LRCH3 (Leucine rich repeats and calponin homology domain containing 3), Sus scrofa

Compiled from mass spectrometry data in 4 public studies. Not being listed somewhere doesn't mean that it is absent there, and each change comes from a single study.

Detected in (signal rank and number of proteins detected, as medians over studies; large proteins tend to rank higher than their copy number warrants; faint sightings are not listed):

proximal colon	rank 2000 of 3500 (1 study)
anterior pituitary cells	rank 2900 of 6400 (1 study)
lung	rank 4300 of 6100 (1 study)
pancreatic ductal organoids	rank 5300 of 8300 (1 study)